## Probable ornithine cyclodeaminase (BP0354) in Bordetella pertussis

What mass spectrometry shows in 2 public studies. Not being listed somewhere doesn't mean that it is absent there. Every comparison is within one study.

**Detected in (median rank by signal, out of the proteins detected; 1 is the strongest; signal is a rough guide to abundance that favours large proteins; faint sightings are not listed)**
cultured cells: #780 of 1700 (2 studies, 530 to 1000)

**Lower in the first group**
hfq deletion vs wild type, both in iron-replete medium, in Bordetella pertussis Tohama I cultured in Steiner-Scholte medium: 15× (n=4)
hfq deletion vs wild type, both in iron-depleted medium, in Bordetella pertussis Tohama I cultured in Steiner-Scholte medium: quantified only in WT iron-depleted (n=4)
iron-depleted vs iron-replete medium, wild type, in Bordetella pertussis Tohama I cultured in Steiner-Scholte medium: 26× (n=4)
iron-depleted vs iron-replete medium, hfq mutant, in Bordetella pertussis Tohama I cultured in Steiner-Scholte medium: quantified only in hfq mutant iron-replete (n=4)